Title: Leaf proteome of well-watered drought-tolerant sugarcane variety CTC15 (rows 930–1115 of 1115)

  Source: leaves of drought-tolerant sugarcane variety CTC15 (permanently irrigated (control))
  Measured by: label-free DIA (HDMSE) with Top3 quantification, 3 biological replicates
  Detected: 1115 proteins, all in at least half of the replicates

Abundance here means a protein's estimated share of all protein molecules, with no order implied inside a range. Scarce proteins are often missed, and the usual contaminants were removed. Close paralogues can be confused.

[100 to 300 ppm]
gene_or_accession,description,organism
SCACLR1057G08,activator of 90 kda heat shock protein atpase,
SCACLR2014G02,auxin-induced protein pcnt115,
SCAGFL3025H03,betaine aldehyde dehydrogenase,
SCAGLR2026C06,4-methyl-5(b-hydroxyethyl)-thiazol monophosphate biosynthesis enzyme,
SCAGRT2039E04,aspartate mitochondrial-like,
SCBFRZ2017C11,,
SCBFSD2037A07,polyprenyl diphosphate synthase,
SCBGLR1002D04,probable protein phosphatase 2c 5-like,
SCBGLR1003B07,gtp-binding protein sar1a,
SCBGLR1023A04,blue copper-binding,
SCBGST3106D08,isoflavone reductase irl,
SCCCAM2C07C01,dihydrolipoamide s-acetyltransferase,
SCCCCL3003D05.b,nadh-ubiquinone oxidoreductase 51 kda subunit,
SCCCCL3005H01.b,quinone oxidoreductase,
SCCCCL4006A03,40s ribosomal protein s3a,
SCCCCL4006C07,26s proteasome regulatory particle triple-a atpase subunit6,
SCCCCL4007F09,adenylosuccinate lyase,
SCCCCL4010B12,40s ribosomal protein s7,
SCCCCL4011H08,pyrophosphate--fructose 6-phosphate 1-phosphotransferase beta subunit,
SCCCCL4012E07,s-glutathione dehydrogenase class iii alcohol dehydrogenase,
SCCCCL4015F02,5-methyltetrahydropteroyltriglutamate-homocysteine expressed,
SCCCFL5002B01,fruit protein pkiwi502,
SCCCLB1021E12,protoporphyrinogen ix oxidase 1,
SCCCLB1025G07,methylthioribose kinase,
SCCCLR1001B10,splicing factor u2af 65 kda subunit,
SCCCLR1001G12,gdp dissociation inhibitor,
SCCCLR1022B05,proteasome subunit alpha type 5,
SCCCLR1024D10,40s ribosomal protein s13,
SCCCLR1065B07,hsc70-interacting protein,
SCCCLR1070F09,carbonyl reductase 3,
SCCCLR1070F12,calnexin precursor,
SCCCLR1072A03,atp synthase delta chain,
SCCCLR1072A12,malate dehydrogenase,
SCCCLR1077B12,pdil2-2 - zea mays protein disulfide isomerase,
SCCCLR1080A05,cytochrome c oxidase subunit,
SCCCLR1C08E09,ras-related protein rab11a,
SCCCLR2C01C12,protein phosphatase 2c isoform epsilon,
SCCCLR2C03F11,annexin p33,
SCCCRZ1002F11,beta-tubulin r2242,
SCCCRZ1C01A11,eukaryotic translation initiation factor 2 beta subunit,
SCCCRZ2001F12,aluminum-induced protein,
SCCCRZ2001H04,60s ribosomal protein l7a,
SCCCRZ2C04G04,vacuolar atp synthase subunit c,
SCCCST2002C01,probable glutathione s-transferase gstf1-like isoform 1,
SCEPRZ1008F11,threonine synthase,
SCEPRZ1009G03,40s ribosomal protein s2,
SCEQLR1094C07,aldose reductase,
SCEQRT1033D01,loc100284565 precursor,
SCEQRT2028E02,pyruvate cytosolic isozyme,
SCEZRZ1013G10,,
SCJFRT1058A12,acyl activating enzyme,
SCJFRZ1005C03,3-n-debenzoyl-2-deoxytaxol n-benzoyltransferase,
SCJFRZ1006E06,beta-tubulin r2242,
SCJFRZ2007C11,act domain containing protein,
SCJFRZ2011A01,methionyl-trna synthetase-like protein,
SCJFRZ2014C08,splicing factor u2af 65 kda subunit,
SCJFRZ2014H04,hypothetical protein SORBIDRAFT_02g029800,Sorghum bicolor
SCJFRZ2015D05,hypothetical protein SORBIDRAFT_06g004290,Sorghum bicolor
SCJFRZ2026E06,,
SCJFRZ2027B03,nadph-thioredoxin reductase,
SCJLLR1106F03,20 kda chloroplastic-like,
SCJLRT1016F11,hypothetical protein SORBIDRAFT_06g029020,Sorghum bicolor
SCJLRT3078H06,disease resistance response protein 206-like,
SCJLRZ1024A01,phosphoenolpyruvate partial,
SCMCLR1032A12,histone h2b,
SCMCLR1123H12,nucleoid dna-binding protein cnd41,
SCMCLR1125F11,metal-transporting p-type atpase-like protein,
SCMCRZ3064A10,protoporphyrinogen ix oxidase 1,
SCMCST1051C02,uncharacterized protein LOC100272926,Zea mays
SCQGLB1039D07,2-isopropylmalate synthase b,
SCQGLR1062G12,ac026815_7 rna binding protein,
SCQGRT3044B10,chitinase 2 precursor,
SCRFFL1025G01,formate--tetrahydrofolate ligase-like,
SCRFLB1054D10,hsp20 alpha crystallin family protein,
SCRFLR1055F07,thioredoxin family trp26-like protein,
SCRLFL1004H04,fiber protein fb19,
SCRLFL8053C06,gdsl esterase lipase at4g28780-like,
SCRLSD1010A07,probable carboxylesterase 2-like,
SCRUAD1063F07,photosystem i assembly protein ycf3,
SCRUHR1077H01,,
SCRULB1059G06,isochorismatase hydrolase-like,
SCSBAD1054A07,probable cinnamyl alcohol dehydrogenase 8d-like,
SCSBRZ3117C09,,
SCSFLR2009H11,ankyrin repeat domain-containing protein 2,
SCSFRT2070A04,protein lrp16,
SCSGAM2078C07,ferredoxin,
SCSGLR1025E03,pectinesterase 3-like,
SCUTAM2005A11,hypothetical protein SORBIDRAFT_01g011580,Sorghum bicolor
SCUTFL1064A11,serine carboxypeptidase precursor,
SCUTFL3074E04,beta-glucosidase aggregating factor,
SCUTLR1058A12,cytochrome heme protein,
SCUTLR2030E07,rna binding protein,
SCUTRZ3072F02,chloroplast-localized ptr -binding protein1,
SCVPLR1049B02,atp-dependent transporter expressed,
SCVPRT2081D11,flavoprotein wrba-like isoform 1,
SCVPST1061C06,sucrose synthase 5,

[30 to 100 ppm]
id,protein,matched_species
SCACSB1037G08,fructose-bisphosphate aldolase cytoplasmic isozyme,
SCAGLR1021D02,ubiquitin-conjugating enzyme e2 n,
SCBFAM2021E05,unnamed protein product,Oryza sativa
SCBFLR1026E05,,
SCBFRZ3005F02,prolyl-trna synthetase,
SCBFRZ3006A04,protease 2,
SCBGLR1082E09,ras-related protein ric2,
SCBGLR1120D04,thioredoxin reductase 2,
SCCCCL2001A02.b,pepper esterase,
SCCCCL3140F04,proliferating cell nuclear antigen,
SCCCCL5072E02,14-3-3-like protein,
SCCCFL8001F09,vacuolar atp synthase subunit e,
SCCCLB1004B12,hypothetical protein SORBIDRAFT_03g032180,Sorghum bicolor
SCCCLR1048A01,thioredoxin m-type,
SCCCLR1078F01,atp-dependent zinc metalloprotease ftsh mitochondrial-like,
SCCCLR1080C06,pleckstrin homology domain-containing protein 1,
SCCCLR1C03E08,grx_s17 - glutaredoxin subgroup ii,
SCCCLR1C05A04,hypothetical protein SORBIDRAFT_03g032180,Sorghum bicolor
SCCCLR2001G08,gtp-binding protein rab7a,
SCCCLR2002D08,translocon tic40,
SCCCLR2C02F10,achain complex of hsp90 n-terminal and sgt1 cs domain,
SCCCRT1001E12,ras-related protein rab11d,
SCCCRT1001G05,nadph quinone oxidoreductase 2,
SCCCRT1004D08,trafficking protein particle complex subunit 3,
SCCCRZ1001E11,ankyrin repeat domain-containing protein 2,
SCCCRZ1002D10,,
SCCCRZ2001G06,senescence-associated protein din1,
SCCCRZ2002E08,prefoldin subunit expressed,
SCCCRZ2003B04,hypothetical protein SORBIDRAFT_08g008360,Sorghum bicolor
SCCCSB1002A08,outer mitochondrial membrane protein porin,
SCEPLB1043H10,rrna 2 -o-methyltransferase fibrillarin 1-like,
SCEPRZ1009G05,glyoxalase ii,
SCEPRZ1010H06,indole-3-glycerol phosphate chloroplastic-like,
SCEQRT1028A11,eukaryotic translation initiation factor 6,
SCEZLR1009B09,actin 1,
SCEZRZ1017B08,,
SCJFLR1013H10,udp-glucose dehydrogenase,
SCJFLR1035D05,peroxidase,
SCJFRT1058C05,cytosolic factor-like protein,
SCJFRZ2013G11,,
SCJFST1010G02,,
SCJFST1011E01,hypothetical protein SORBIDRAFT_08g008360,Sorghum bicolor
SCJLAM1062A07,nucleic acid-binding nucleotide-binding protein,
SCJLLR1102G11,hypothetical protein SORBIDRAFT_09g022800,Sorghum bicolor
SCJLLR1107D08,peroxidase,
SCJLRT1013C01,phenylalanine ammonia-lyase,
SCJLRT1019H09,ras-related protein rab11b,
SCJLRT1023A07,pyruvate dehydrogenase e1 component subunit beta,
SCJLRT2051F02,utp--glucose-1-phosphate uridylyltransferase-like,
SCJLRZ3074F11,hypothetical protein SORBIDRAFT_04g002640,Sorghum bicolor
SCMCAM1101A10,karyopherin-beta 3 variant,
SCMCCL6052B08,ru large subunit-binding protein subunit alpha,
SCMCFL5012A09,heat shock 70 kda protein 4,
SCMCLR1053H06,lysyl-trna synthetase,
SCQGHR1013C08,26s protease regulatory subunit 4,
SCQGLR1062G10,c-1-tetrahydrofolate cytoplasmic,
SCQSRT1036H06,importin-beta n-terminal domain containing expressed,
SCQSRT2036C01,rab gdp dissociation inhibitor alpha-like,
SCRFAM1026A10,2-oxoglutarate e1 subunit,
SCRFLR1012F09,peptidyl-prolyl cis-trans isomerase cyp19-4 precursor,
SCRFLR2021B09,hypothetical protein SORBIDRAFT_01g044840,Sorghum bicolor
SCRLFL4026D10,short-chain dehydrogenase reductase,
SCRLLR1038G11,t-complex protein 1 subunit alpha,
SCSBAM1084D01,heat shock protein 70,
SCSBRZ3117B05,dihydrolipoyl dehydrogenase mitochondrial-like,
SCSGCL6072E02,,
SCSGHR1066E06,aspr2 protein,
SCSGRT2066B08,,
SCSGSB1005E04,eukaryotic initiation factor 4a,
SCUTFL3070A11.b,,
SCUTHR1063E12,peroxidase 52 precursor,
SCUTLR1037C05,germin-like protein 6a,
SCUTLR1037G10,glucose-6-phosphate 1- cytoplasmic isoform,
SCUTLR2023C08,60s ribosomal protein l30,
SCVPFL3044F05,probable cinnamyl alcohol dehydrogenase 8c-like,
SCVPLB1018F09,transcription factor btf3,

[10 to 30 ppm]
gene_or_accession,protein
SCCCCL2001D02.b,peroxidase 1 precursor
SCCCLR1024D02,atp-citrate expressed
SCCCLR1068B06,tubulin beta-6 chain
SCCCLR1C06G01,isopentenyl-diphosphate delta-isomerase i-like
SCCCST2003C12,alcohol dehydrogenase 1
SCEPAM1018F06,glutathione s-transferase gstf2
SCEPAM2056G07,tpa: class iii peroxidase 32 precursor
SCEZRZ3101F09,formate dehydrogenase
SCJFAM1066B05,histidine triad nucleotide binding protein
SCRLLR1110D08,heat shock protein 82
SCSGLR1045E02,ras-related protein rab7-like

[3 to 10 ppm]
gene_or_accession,name
SCCCCL4015H06,diaminopimelate decarboxylase
SCCCRZ1002H03,tubulin alpha-3 chain
SCSGST1072B08,cytosol aminopeptidase